PE 36:4;O2

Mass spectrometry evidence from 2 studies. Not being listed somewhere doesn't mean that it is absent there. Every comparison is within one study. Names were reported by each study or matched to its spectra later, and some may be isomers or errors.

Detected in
BT-549 cells (Homo sapiens); 1 study
ileum (Mus musculus); 1 study

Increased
eleostearic acid (25 µM, 8 h) vs vehicle, both with non-targeting siRNA, in human BT-549 breast cancer cells: 3x (n=3)
eleostearic acid (25 µM, 8 h) vs vehicle, both with ACSL1 siRNA, in human BT-549 breast cancer cells: 1.8x (n=3)